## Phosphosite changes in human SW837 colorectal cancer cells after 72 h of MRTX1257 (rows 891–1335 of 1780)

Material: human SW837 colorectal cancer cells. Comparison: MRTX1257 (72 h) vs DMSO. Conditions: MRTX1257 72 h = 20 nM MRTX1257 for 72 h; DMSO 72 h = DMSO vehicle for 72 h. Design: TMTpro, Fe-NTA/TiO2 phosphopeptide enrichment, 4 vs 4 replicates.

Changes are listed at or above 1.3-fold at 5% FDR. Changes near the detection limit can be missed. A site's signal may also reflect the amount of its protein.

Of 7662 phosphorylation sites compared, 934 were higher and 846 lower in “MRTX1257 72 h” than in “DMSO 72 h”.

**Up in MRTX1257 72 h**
gene	residue	protein_id	fold_change	consistent_replicates	q
AHNAK	S5763	Q09666	1.7-fold	4/4	0.009
ZMYND8	S652	Q9ULU4	1.7-fold	4/4	0.04
IRF2BP2	S360	Q7Z5L9	1.7-fold	4/4	0.006
SYNPO	S890	Q8N3V7	1.7-fold	4/4	0.01
DHX16	S107	O60231	1.7-fold	4/4	0.01
REPS1	S540	Q96D71	1.7-fold	4/4	0.01
NCOR1	S158	O75376	1.7-fold	4/4	0.009
NCOR2	S149	Q9Y618	1.7-fold	4/4	0.02
TP53BP1	S640	Q12888	1.7-fold	4/4	0.007
DDB2	S26	Q92466	1.7-fold	4/4	0.01
LPIN3	S224	Q9BQK8	1.7-fold	4/4	0.009
NOP58	S514	Q9Y2X3	1.7-fold	4/4	0.01
ATL1	S10	Q8WXF7	1.7-fold	4/4	0.006
RBM12	S424	Q9NTZ6	1.7-fold	4/4	0.01
FBXO38	T742	Q6PIJ6	1.7-fold	4/4	0.009
SLC9A1	S785	P19634	1.7-fold	4/4	0.01
ESF1	S657	Q9H501	1.7-fold	4/4	0.01
EIF5B	S190	O60841	1.7-fold	4/4	0.02
CLK3	S78	P49761	1.7-fold	4/4	0.03
GRAMD4	S24	Q6IC98	1.7-fold	4/4	0.008
SLTM	S344	Q9NWH9	1.7-fold	4/4	0.005
INTS1	S104	Q8N201	1.7-fold	4/4	0.04
NOP2	T185	P46087	1.7-fold	4/4	0.007
EPS8	S661	Q12929	1.7-fold	4/4	0.02
SEC16A	S1347	O15027	1.7-fold	4/4	0.01
PPP2R5B	S47	Q15173	1.7-fold	4/4	0.01
IRF2BP2	S457	Q7Z5L9	1.7-fold	4/4	0.01
THRAP3	S320	Q9Y2W1	1.7-fold	4/4	0.009
DIDO1	S809	Q9BTC0	1.7-fold	4/4	0.007
ITPRID2	T1168	P28290	1.7-fold	4/4	0.04
CDK12	S303	Q9NYV4	1.7-fold	4/4	0.05
ARHGEF16	S227	Q5VV41	1.7-fold	4/4	0.006
ITPRID2	S1063	P28290	1.7-fold	4/4	0.02
UNKL	S344	Q9H9P5	1.7-fold	4/4	0.01
DSP	S2209	P15924	1.7-fold	4/4	0.01
TNKS1BP1	S1621	Q9C0C2	1.7-fold	4/4	0.01
TJP3	S112	O95049	1.7-fold	4/4	0.006
TBC1D9B	S432	Q66K14	1.7-fold	4/4	0.009
SRSF1	S201	Q07955	1.7-fold	4/4	0.05
NOC2L	S673	Q9Y3T9	1.7-fold	4/4	0.008
SYNPO	T879	Q8N3V7	1.7-fold	4/4	0.006
OTUD7B	S467	Q6GQQ9	1.7-fold	4/4	0.005
DSP	S2207	P15924	1.7-fold	4/4	0.01
C6orf132	S969	Q5T0Z8	1.7-fold	4/4	0.04
MAPT	S519	P10636	1.7-fold	4/4	0.02
SARG	S560	Q9BW04	1.7-fold	4/4	0.01
ATRX	S1995	P46100	1.7-fold	4/4	0.01
BUD13	S175	Q9BRD0	1.7-fold	4/4	0.04
MTM1	S23	Q13496	1.7-fold	4/4	0.006
ACIN1	T1332	Q9UKV3	1.7-fold	4/4	0.04
LSR	T501	Q86X29	1.7-fold	4/4	0.02
ABLIM1	S452	O14639	1.7-fold	4/4	0.007
CLDN3	S203	O15551	1.7-fold	4/4	0.007
SRSF10	S131	O75494	1.7-fold	4/4	0.04
ATRX	S1996	P46100	1.7-fold	4/4	0.01
MPHOSPH8	S136	Q99549	1.7-fold	4/4	0.008
MLLT6	S222	P55198	1.7-fold	4/4	0.02
USP47	T1015	Q96K76	1.7-fold	4/4	0.01
UTP3	S365	Q9NQZ2	1.7-fold	4/4	0.04
SRRM2	S440	Q9UQ35	1.7-fold	4/4	0.04
NCOR1	S2102	O75376	1.7-fold	4/4	0.04
SRRM1	S638	Q8IYB3	1.7-fold	4/4	0.005
DMAP1	S454	Q9NPF5	1.7-fold	4/4	0.02
SPTBN1	T2320	Q01082	1.7-fold	4/4	0.02
SCAF1	S498	Q9H7N4	1.7-fold	4/4	0.006
CDK12	S249	Q9NYV4	1.7-fold	4/4	0.01
DHX16	S106	O60231	1.7-fold	4/4	0.008
SRRM2	S1621	Q9UQ35	1.7-fold	4/4	0.03
DDX23	S109	Q9BUQ8	1.6-fold	4/4	0.01
HTT	S642	P42858	1.6-fold	4/4	0.006
RSL1D1	S396	O76021	1.6-fold	4/4	0.04
AFDN	S1182	P55196	1.6-fold	4/4	0.02
CRACDL	S490	Q6NV74	1.6-fold	4/4	0.006
NIPBL	T702	Q6KC79	1.6-fold	4/4	0.01
CCDC9B	S55	Q6ZUT6	1.6-fold	4/4	0.006
ZNF185	S465	O15231	1.6-fold	4/4	0.009
SRRM1	S683	Q8IYB3	1.6-fold	4/4	0.006
CMYA5	S1202	Q8N3K9	1.6-fold	4/4	0.01
PAK6	S346	Q9NQU5	1.6-fold	4/4	0.05
NRBP2	T409	Q9NSY0	1.6-fold	4/4	0.01
NHERF1	S291	O14745	1.6-fold	4/4	0.02
ABLIM2	S364	Q6H8Q1	1.6-fold	4/4	0.006
SRRM2	S508 and/or S510	Q9UQ35	1.6-fold	4/4	0.03
RAD9A	S328	Q99638	1.6-fold	4/4	0.04
PKP3	S574	Q9Y446	1.6-fold	4/4	0.04
WIPF2	S282	Q8TF74	1.6-fold	4/4	0.02
AHNAK	S5762	Q09666	1.6-fold	4/4	0.006
AHNAK2	S294	Q8IVF2	1.6-fold	4/4	0.006
ZC3H13	S1465	Q5T200	1.6-fold	4/4	0.02
KLF3	S71	P57682	1.6-fold	4/4	0.004
CLDN3	S209	O15551	1.6-fold	4/4	0.006
IRF2BP2	S175	Q7Z5L9	1.6-fold	4/4	0.006
SLC44A1	S644	Q8WWI5	1.6-fold	4/4	0.02
ZBTB38	S947	Q8NAP3	1.6-fold	4/4	0.02
SCEL	S475	O95171	1.6-fold	4/4	0.007
CDK12	S685	Q9NYV4	1.6-fold	4/4	0.02
ZNF687	S242	Q8N1G0	1.6-fold	4/4	0.006
SNX17	S409	Q15036	1.6-fold	4/4	0.03
PPP2R5A	S42	Q15172	1.6-fold	4/4	0.008
SLCO1B7	S4	G3V0H7	1.6-fold	4/4	0.04
GDAP1	S11	Q8TB36	1.6-fold	4/4	0.01
KIF13B	S1381	Q9NQT8	1.6-fold	4/4	0.02
KIAA1217	S361	Q5T5P2	1.6-fold	4/4	0.005
EPS8L1	T187	Q8TE68	1.6-fold	4/4	0.005
TRIM28	S598	Q13263	1.6-fold	4/4	0.01
MAPT	S516	P10636	1.6-fold	4/4	0.02
POGZ	T1368	Q7Z3K3	1.6-fold	4/4	0.01
RALGPS2	S23	Q86X27	1.6-fold	4/4	0.01
ARHGAP21	S1669	Q5T5U3	1.6-fold	4/4	0.03
PKP2	S151	Q99959	1.6-fold	4/4	0.01
NAPA	S195	P54920	1.6-fold	4/4	0.005
EIF4B	T427	P23588	1.6-fold	4/4	0.005
EPS8L3	T511	Q8TE67	1.6-fold	4/4	0.02
ZC3H13	S845	Q5T200	1.6-fold	4/4	0.05
ADD3	S681	Q9UEY8	1.6-fold	4/4	0.02
CARMIL1	S1151	Q5VZK9	1.6-fold	4/4	0.02
BUD13	S151	Q9BRD0	1.6-fold	4/4	0.02
ATRX	S875	P46100	1.6-fold	4/4	0.04
PPP1R12A	S862	O14974	1.6-fold	4/4	0.02
USP34	T3381	Q70CQ2	1.6-fold	4/4	0.02
ARFGEF2	S614	Q9Y6D5	1.6-fold	4/4	0.006
IRF2BP2	S460	Q7Z5L9	1.6-fold	4/4	0.02
PPFIA1	S239	Q13136	1.6-fold	4/4	0.02
MAGED2	S191	Q9UNF1	1.6-fold	4/4	0.01
ELF3	S212	P78545	1.6-fold	4/4	0.008
LARP7	T338	Q4G0J3	1.6-fold	4/4	0.007
BUD13	S201	Q9BRD0	1.6-fold	4/4	0.02
PPIG	S415	Q13427	1.6-fold	4/4	0.04
TJP2	S400	Q9UDY2	1.6-fold	4/4	0.01
UTP18	S121	Q9Y5J1	1.6-fold	4/4	0.03
WRAP53	S90	Q9BUR4	1.6-fold	4/4	0.01
PHRF1	S1371	Q9P1Y6	1.6-fold	4/4	0.006
NOP58	T510	Q9Y2X3	1.6-fold	4/4	0.02
KBTBD11	S314	O94819	1.6-fold	4/4	0.05
AHNAK2	S2666	Q8IVF2	1.6-fold	4/4	0.05
PDCD4	S76	Q53EL6	1.6-fold	4/4	0.02
ATRX	S876	P46100	1.6-fold	4/4	0.04
HSPB1	S199	P04792	1.6-fold	4/4	0.006
CCDC9B	S411	Q6ZUT6	1.6-fold	4/4	0.02
PKP2	S102	Q99959	1.6-fold	4/4	0.03
HMGN3	S6	Q15651	1.6-fold	4/4	0.005
HNRNPUL2	S228	Q1KMD3	1.6-fold	4/4	0.02
YLPM1	S1119	P49750	1.6-fold	4/4	0.05
MTUS1	S740	Q9ULD2	1.6-fold	4/4	0.04
HNRNPA2B1	S341	P22626	1.6-fold	4/4	0.007
HMGN1	S86	P05114	1.6-fold	4/4	0.007
GIT1	S561	Q9Y2X7	1.6-fold	4/4	0.04
IWS1	S398	Q96ST2	1.6-fold	4/4	0.01
PRR15	S49	Q8IV56	1.6-fold	4/4	0.006
FAM83B	S869	Q5T0W9	1.6-fold	4/4	0.008
C6orf132	S1011	Q5T0Z8	1.6-fold	4/4	0.02
PML	S505	P29590	1.6-fold	4/4	0.006
SRRM2	T792	Q9UQ35	1.6-fold	4/4	0.02
TJP3	S203	O95049	1.6-fold	4/4	0.006
PML	S403	P29590	1.5-fold	4/4	0.006
WNK1	S2029	Q9H4A3	1.5-fold	4/4	0.05
TRIM28	S471	Q13263	1.5-fold	4/4	0.02
HTATSF1	S529	O43719	1.5-fold	4/4	0.005
RERE	S594	Q9P2R6	1.5-fold	4/4	0.04
DNAJC1	S479	Q96KC8	1.5-fold	4/4	0.02
MAP1S	S472	Q66K74	1.5-fold	4/4	0.006
IVL	S16	P07476	1.5-fold	4/4	0.01
UTP18	S124	Q9Y5J1	1.5-fold	4/4	0.02
OSBP	S386	P22059	1.5-fold	4/4	0.02
AGFG1	T177	P52594	1.5-fold	4/4	0.05
FBXW8	S83	Q8N3Y1	1.5-fold	4/4	0.02
FARP2	S476	O94887	1.5-fold	4/4	0.009
EPS8L1	S239	Q8TE68	1.5-fold	4/4	0.006
TNS3	S776	Q68CZ2	1.5-fold	4/4	0.02
GPR39	S427	O43194	1.5-fold	4/4	0.008
TLE1	T319	Q04724	1.5-fold	4/4	0.02
TRIM28	S594	Q13263	1.5-fold	4/4	0.01
THRAP3	S264	Q9Y2W1	1.5-fold	4/4	0.03
PCM1	S872	Q15154	1.5-fold	4/4	0.02
FXR2	S601	P51116	1.5-fold	4/4	0.03
TOP2B	T1403	Q02880	1.5-fold	4/4	0.05
ACIN1	S384	Q9UKV3	1.5-fold	4/4	0.01
MAP2	S1782	P11137	1.5-fold	4/4	0.01
PDCD4	S78	Q53EL6	1.5-fold	4/4	0.03
NSUN2	S751	Q08J23	1.5-fold	4/4	0.01
SAP30L	S99	Q9HAJ7	1.5-fold	4/4	0.05
CLEC16A	S863	Q2KHT3	1.5-fold	4/4	0.02
BCLAF3	S100	A2AJT9	1.5-fold	4/4	0.01
LARP7	S337	Q4G0J3	1.5-fold	4/4	0.009
SARG	T456	Q9BW04	1.5-fold	4/4	0.02
FOXK1	S420	P85037	1.5-fold	4/4	0.01
GPATCH8	S998	Q9UKJ3	1.5-fold	4/4	0.01
MBD1	S297	Q9UIS9	1.5-fold	4/4	0.02
PRKD3	S27	O94806	1.5-fold	4/4	0.01
SCEL	S389	O95171	1.5-fold	4/4	0.02
PDS5B	T1220	Q9NTI5	1.5-fold	4/4	0.006
GPR39	S430	O43194	1.5-fold	4/4	0.02
TTC7B	S630	Q86TV6	1.5-fold	4/4	0.02
ACIN1	S386	Q9UKV3	1.5-fold	4/4	0.006
PLEKHA6	S459	Q9Y2H5	1.5-fold	4/4	0.01
EPB41L1	S784	Q9H4G0	1.5-fold	4/4	0.03
PARD3B	S1184	Q8TEW8	1.5-fold	4/4	0.01
LIMCH1	S670	Q9UPQ0	1.5-fold	4/4	0.01
TJP3	S906	O95049	1.5-fold	4/4	0.006
TJP2	S986	Q9UDY2	1.5-fold	4/4	0.02
INO80	S51	Q9ULG1	1.5-fold	4/4	0.007
SET	S7	Q01105	1.5-fold	4/4	0.006
PPP1R7	S27	Q15435	1.5-fold	4/4	0.04
SCAF11	S771	Q99590	1.5-fold	4/4	0.01
MED1	S1463	Q15648	1.5-fold	4/4	0.02
LMO7	S988	Q8WWI1	1.5-fold	4/4	0.007
PCDH1	S984	Q08174	1.5-fold	4/4	0.02
PCM1	S1768	Q15154	1.5-fold	4/4	0.01
YTHDC2	S1263	Q9H6S0	1.5-fold	4/4	0.03
ABLIM1	S431	O14639	1.5-fold	4/4	0.007
ASAP3	S862	Q8TDY4	1.5-fold	4/4	0.006
ATXN2L	S680	Q8WWM7	1.5-fold	4/4	0.02
PLEKHA4	T296	Q9H4M7	1.5-fold	4/4	0.009
AHNAK2	T228	Q8IVF2	1.5-fold	4/4	0.03
SRRM2	T2104	Q9UQ35	1.5-fold	4/4	0.008
SRRM2	S377	Q9UQ35	1.5-fold	4/4	0.03
ACIN1	T414	Q9UKV3	1.5-fold	4/4	0.01
RBL2	T642	Q08999	1.5-fold	4/4	0.01
SRRM2	S1423	Q9UQ35	1.5-fold	4/4	0.03
ZMYND8	S475	Q9ULU4	1.5-fold	4/4	0.04
GPHN	S194	Q9NQX3	1.5-fold	4/4	0.03
TACC2	S2226	O95359	1.5-fold	4/4	0.02
ZNF185	S453	O15231	1.5-fold	4/4	0.007

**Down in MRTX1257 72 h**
gene	site	protein_id	fold_change	consistent_replicates	q
EIF4G1	T647	Q04637	1.5-fold	4/4	0.006
BNIP2	T116	Q12982	1.5-fold	4/4	0.01
Q6ZSR9	S93	Q6ZSR9	1.5-fold	4/4	0.006
LMNA	S392	P02545	1.5-fold	4/4	0.03
PPFIBP1	T603	Q86W92	1.5-fold	4/4	0.008
CDCA3	S94	Q99618	1.5-fold	4/4	0.03
CAMSAP2	S599	Q08AD1	1.5-fold	4/4	0.01
HSP90AA1	T713	P07900	1.5-fold	4/4	0.03
CHAF1A	S951	Q13111	1.5-fold	4/4	0.02
EIF4G1	S1209	Q04637	1.5-fold	4/4	0.007
HACD3	S114	Q9P035	1.5-fold	4/4	0.01
MAP4	T585	P27816	1.5-fold	4/4	0.01
BUB1	S596	O43683	1.5-fold	4/4	0.009
MKI67	T1476	P46013	1.5-fold	4/4	0.02
RRP1B	S513	Q14684	1.5-fold	4/4	0.007
JPT1	S70	Q9UK76	1.5-fold	4/4	0.005
SRSF9	S189	Q13242	1.5-fold	4/4	0.009
MTCL1	S306	Q9Y4B5	1.5-fold	4/4	0.02
SCYL1	S754	Q96KG9	1.5-fold	4/4	0.02
ARHGEF16	S492	Q5VV41	1.5-fold	4/4	0.04
CLASP1	S594	Q7Z460	1.5-fold	4/4	0.02
WASHC2A	S539	Q641Q2	1.5-fold	4/4	0.04
FNTA	S373	P49354	1.5-fold	4/4	0.01
CCDC86	S110	Q9H6F5	1.5-fold	4/4	0.03
RBM27	T888	Q9P2N5	1.5-fold	4/4	0.04
CTR9	S970	Q6PD62	1.5-fold	4/4	0.03
YBX1	S167	P67809	1.5-fold	4/4	0.005
FLNA	S1630	P21333	1.5-fold	4/4	0.01
SLC1A5	S493	Q15758	1.5-fold	4/4	0.005
CSNK1A1	T321	P48729	1.5-fold	4/4	0.02
ICE1	S1854	Q9Y2F5	1.5-fold	4/4	0.02
FLNA	S2327	P21333	1.5-fold	4/4	0.008
BAZ1B	S1468	Q9UIG0	1.5-fold	4/4	0.03
PTPN2	S304	P17706	1.5-fold	4/4	0.01
UIMC1	S101	Q96RL1	1.5-fold	4/4	0.04
TPX2	T147	Q9ULW0	1.5-fold	4/4	0.01
EHBP1L1	S964	Q8N3D4	1.5-fold	4/4	0.03
RANBP2	S1400	P49792	1.5-fold	4/4	0.01
YRDC	S37	Q86U90	1.5-fold	4/4	0.02
TICRR	S923	Q7Z2Z1	1.5-fold	4/4	0.01
PRKAR1B	S3	P31321	1.5-fold	4/4	0.03
MAGED2	T72	Q9UNF1	1.5-fold	4/4	0.01
SLC12A4	S967	Q9UP95	1.5-fold	4/4	0.02
KLC1	S460	Q07866	1.5-fold	4/4	0.008
TMCO1	S111	Q9UM00	1.5-fold	4/4	0.006
ASPM	S392	Q8IZT6	1.5-fold	4/4	0.007
KIF20B	S1740	Q96Q89	1.5-fold	4/4	0.008
SMARCA5	S116	O60264	1.5-fold	4/4	0.04
DYNC1LI1	S421	Q9Y6G9	1.5-fold	4/4	0.006
STRIP1	S63	Q5VSL9	1.5-fold	4/4	0.03
ZC3HAV1	S284	Q7Z2W4	1.5-fold	4/4	0.007
KLC2	S610	Q9H0B6	1.5-fold	4/4	0.008
RIOK1	S22	Q9BRS2	1.5-fold	4/4	0.04
PLEKHA6	S940	Q9Y2H5	1.5-fold	4/4	0.02
SON	S152	P18583	1.5-fold	4/4	0.03
HNRNPK	S379	P61978	1.5-fold	4/4	0.008
PCBP1	T229	Q15365	1.5-fold	4/4	0.03
LIN54	S635	Q6MZP7	1.5-fold	4/4	0.02
IRS1	S270	P35568	1.5-fold	4/4	0.01
MAP1B	S614	P46821	1.5-fold	4/4	0.006
RAPH1	S1012	Q70E73	1.5-fold	4/4	0.01
MIOS	S766	Q9NXC5	1.5-fold	4/4	0.01
KLC1	S162	Q07866	1.5-fold	4/4	0.01
ILF3	S384	Q12906	1.5-fold	4/4	0.04
TMEM200A	S354	Q86VY9	1.5-fold	4/4	0.01
SMC4	S28	Q9NTJ3	1.5-fold	4/4	0.01
DDX5	S6	P17844	1.5-fold	4/4	0.04
IRS1	S1078	P35568	1.5-fold	4/4	0.02
DENR	S73	O43583	1.5-fold	4/4	0.01
ACTL6A	S233	O96019	1.5-fold	4/4	0.05
TJAP1	S300	Q5JTD0	1.5-fold	4/4	0.009
ARHGAP12	S176	Q8IWW6	1.5-fold	4/4	0.05
PPFIBP1	S466	Q86W92	1.5-fold	4/4	0.007
MTSS2	S612	Q765P7	1.5-fold	4/4	0.04
WDR3	S241	Q9UNX4	1.5-fold	4/4	0.02
PFDN4	S125	Q9NQP4	1.5-fold	4/4	0.04
DDX21	S751	Q9NR30	1.5-fold	4/4	0.02
RIF1	S1422	Q5UIP0	1.5-fold	4/4	0.03
STAU1	S278	O95793	1.5-fold	4/4	0.02
HMMR	S20	O75330	1.5-fold	4/4	0.01
EIF4G1	T1211	Q04637	1.5-fold	4/4	0.02
MTA1	S576	Q13330	1.5-fold	4/4	0.01
TMF1	T364	P82094	1.5-fold	4/4	0.02
TCOF1	T1270	Q13428	1.5-fold	4/4	0.04
CDC20	T70	Q12834	1.5-fold	4/4	0.01
PARP10	S431	Q53GL7	1.5-fold	4/4	0.01
CLCC1	S509	Q96S66	1.5-fold	4/4	0.04
HNRNPA2B1	S259	P22626	1.5-fold	4/4	0.03
ATRX	S1527	P46100	1.5-fold	4/4	0.006
RER1	S2	O15258	1.5-fold	4/4	0.02
NUP50	S221	Q9UKX7	1.5-fold	4/4	0.01
AKAP13	S983	Q12802	1.5-fold	4/4	0.02
SURF6	S138	O75683	1.5-fold	4/4	0.01
BSG	S362	P35613	1.5-fold	4/4	0.01
TOP2A	S1213	P11388	1.5-fold	4/4	0.01
RRBP1	T275	Q9P2E9	1.5-fold	4/4	0.02
MCM4	T110	P33991	1.5-fold	4/4	0.02
MYBBP1A	S1267	Q9BQG0	1.5-fold	4/4	0.01
TIMELESS	S1121	Q9UNS1	1.5-fold	4/4	0.04
NCL	S563	P19338	1.5-fold	4/4	0.05
ARFGEF1	S1569	Q9Y6D6	1.5-fold	4/4	0.01
MAP4	S636	P27816	1.5-fold	4/4	0.04
MARCKSL1	S36	P49006	1.5-fold	4/4	0.05
AMBRA1	S639	Q9C0C7	1.5-fold	4/4	0.02
NOB1	S201	Q9ULX3	1.5-fold	4/4	0.03
PRR11	S40	Q96HE9	1.5-fold	4/4	0.01
TRIM28	S697	Q13263	1.5-fold	4/4	0.03
TCOF1	S1378	Q13428	1.5-fold	4/4	0.005
MGLL	S6	Q99685	1.5-fold	4/4	0.02
NKRF	S429	O15226	1.5-fold	4/4	0.03
GPRC5A	T306	Q8NFJ5	1.5-fold	4/4	0.02
HNRNPU	T286	Q00839	1.5-fold	4/4	0.02
TMEM245	T36	Q9H330	1.5-fold	4/4	0.03
PHF6	S154	Q8IWS0	1.5-fold	4/4	0.03
MADD	S1241	Q8WXG6	1.5-fold	4/4	0.01
SMARCAD1	S146	Q9H4L7	1.5-fold	4/4	0.02
SEPTIN7	S334	Q16181	1.5-fold	4/4	0.03
EPN1	S435	Q9Y6I3	1.5-fold	4/4	0.02
NOL8	S660	Q76FK4	1.5-fold	4/4	0.02
NCAPD3	S1384	P42695	1.5-fold	4/4	0.01
DLGAP5	S777	Q15398	1.5-fold	4/4	0.02
TCOF1	S906	Q13428	1.5-fold	4/4	0.04
TACC3	S434	Q9Y6A5	1.5-fold	4/4	0.008
TGFBRAP1	S855	Q8WUH2	1.5-fold	4/4	0.03
ILF3	S382	Q12906	1.5-fold	4/4	0.04
EPB41L1	S430	Q9H4G0	1.5-fold	4/4	0.03
OFD1	S686	O75665	1.5-fold	4/4	0.03
MTA1	S522	Q13330	1.5-fold	4/4	0.02
NAP1L1	T62	P55209	1.5-fold	4/4	0.05
PHF6	S155	Q8IWS0	1.5-fold	4/4	0.02
PKN1	S562	Q16512	1.5-fold	4/4	0.02
RANBP2	T1144	P49792	1.5-fold	4/4	0.008
TMEM214	T97	Q6NUQ4	1.5-fold	4/4	0.03
BBX	S649	Q8WY36	1.5-fold	4/4	0.04
ALDOA	T9	P04075	1.5-fold	4/4	0.01
TJP2	S461	Q9UDY2	1.5-fold	4/4	0.03
RACGAP1	T342	Q9H0H5	1.5-fold	4/4	0.02
JPT1	S87	Q9UK76	1.5-fold	4/4	0.02
PAK1IP1	S320	Q9NWT1	1.5-fold	4/4	0.04
DBNL	S232	Q9UJU6	1.5-fold	4/4	0.006
SQSTM1	S272	Q13501	1.5-fold	4/4	0.009
DNAJA1	S335	P31689	1.5-fold	4/4	0.02
YRDC	S60	Q86U90	1.5-fold	4/4	0.02
TIMELESS	S1173	Q9UNS1	1.5-fold	4/4	0.02
PKP3	S314	Q9Y446	1.5-fold	4/4	0.04
PNN	S658	Q9H307	1.5-fold	4/4	0.02
YTHDC2	S1090	Q9H6S0	1.5-fold	4/4	0.01
NUFIP2	T87	Q7Z417	1.4-fold	4/4	0.01
CLSPN	S225	Q9HAW4	1.4-fold	4/4	0.02
MTMR3	S647	Q13615	1.4-fold	4/4	0.02
ARHGAP5	S1202	Q13017	1.4-fold	4/4	0.03
YWHAE	S210	P62258	1.4-fold	4/4	0.04
PEX14	S282	O75381	1.4-fold	4/4	0.02
LMNA	T409	P02545	1.4-fold	4/4	0.005
MNX1	S79	P50219	1.4-fold	4/4	0.01
ZDHHC8	S743	Q9ULC8	1.4-fold	4/4	0.01
AVEN	S94	Q9NQS1	1.4-fold	4/4	0.05
OTUD4	S443	Q01804	1.4-fold	4/4	0.02
CEP170	S958	Q5SW79	1.4-fold	4/4	0.02
TK1	S231	P04183	1.4-fold	4/4	0.01
LARP4B	S701	Q92615	1.4-fold	4/4	0.04
GORASP2	S451	Q9H8Y8	1.4-fold	4/4	0.02
TMOD3	S25	Q9NYL9	1.4-fold	4/4	0.03
MYO1C	S408	O00159	1.4-fold	4/4	0.008
RPS8	S160	P62241	1.4-fold	4/4	0.02
NUSAP1	T231	Q9BXS6	1.4-fold	4/4	0.007
EIF4A3	S12	P38919	1.4-fold	4/4	0.02
SPAG9	S251	O60271	1.4-fold	4/4	0.007
TRIP12	S991	Q14669	1.4-fold	4/4	0.03
LIG1	S51	P18858	1.4-fold	4/4	0.02
PAK4	S474	O96013	1.4-fold	4/4	0.02
NAA10	S186	P41227	1.4-fold	4/4	0.006
EIF4B	Y609	P23588	1.4-fold	4/4	0.04
EIF4B	S504	P23588	1.4-fold	4/4	0.03
RSL1D1	S443	O76021	1.4-fold	4/4	0.02
BYSL	S98	Q13895	1.4-fold	4/4	0.04
MNAT1	T51	P51948	1.4-fold	4/4	0.01
SYTL2	S301	Q9HCH5	1.4-fold	4/4	0.02
ATRIP	S224	Q8WXE1	1.4-fold	4/4	0.05
INTS1	S1326	Q8N201	1.4-fold	4/4	0.03
FKBP3	S152	Q00688	1.4-fold	4/4	0.01
NOLC1	S538	Q14978	1.4-fold	4/4	0.02
TCOF1	S1111	Q13428	1.4-fold	4/4	0.03
TOR1AIP2	S120	Q8NFQ8	1.4-fold	4/4	0.008
SH3BP5L	S350	Q7L8J4	1.4-fold	4/4	0.05
UHRF1	S91	Q96T88	1.4-fold	4/4	0.01
ARHGAP35	S1179	Q9NRY4	1.4-fold	4/4	0.03
PRPF3	T172	O43395	1.4-fold	4/4	0.04
NAA15	S855	Q9BXJ9	1.4-fold	4/4	0.01
SHROOM3	S1221	Q8TF72	1.4-fold	4/4	0.01
DYNC1LI2	S194	O43237	1.4-fold	4/4	0.009
FASN	T976	P49327	1.4-fold	4/4	0.01
USP36	T581	Q9P275	1.4-fold	4/4	0.04
GPATCH4	S130	Q5T3I0	1.4-fold	4/4	0.01
TXLNA	S19	P40222	1.4-fold	4/4	0.02
WDHD1	S407	O75717	1.4-fold	4/4	0.01
TJP2	S244	Q9UDY2	1.4-fold	4/4	0.02
GOLGA4	S266	Q13439	1.4-fold	4/4	0.01
CDK1	T161	P06493	1.4-fold	4/4	0.03
PRP4K	Y849	Q13523	1.4-fold	4/4	0.03
ORC6	T195	Q9Y5N6	1.4-fold	4/4	0.01
NUDC	S139	Q9Y266	1.4-fold	4/4	0.04
NUP107	S11	P57740	1.4-fold	4/4	0.008
RAD21	S175	O60216	1.4-fold	4/4	0.02
CBX3	S95	Q13185	1.4-fold	4/4	0.03
RARS1	S38	P54136	1.4-fold	4/4	0.01
EZH2	T487	Q15910	1.4-fold	4/4	0.008
WAPL	S77	Q7Z5K2	1.4-fold	4/4	0.04
N4BP1	S288	O75113	1.4-fold	4/4	0.02
MCM2	S139	P49736	1.4-fold	4/4	0.05
KLC2	S582	Q9H0B6	1.4-fold	4/4	0.03
LARP4	S597	Q71RC2	1.4-fold	4/4	0.02
MAP3K4	S1252	Q9Y6R4	1.4-fold	4/4	0.006
ZBTB7A	S549	O95365	1.4-fold	4/4	0.05
PARP9	S851	Q8IXQ6	1.4-fold	4/4	0.05
ZRANB2	S120	O95218	1.4-fold	4/4	0.03
HJURP	S473	Q8NCD3	1.4-fold	4/4	0.007
PCBP2	S173	Q15366	1.4-fold	4/4	0.02
SLC20A2	S268	Q08357	1.4-fold	4/4	0.03
WDHD1	S868	O75717	1.4-fold	4/4	0.02
ATP13A3	S98	Q9H7F0	1.4-fold	4/4	0.04
SRSF10	S107	O75494	1.4-fold	4/4	0.03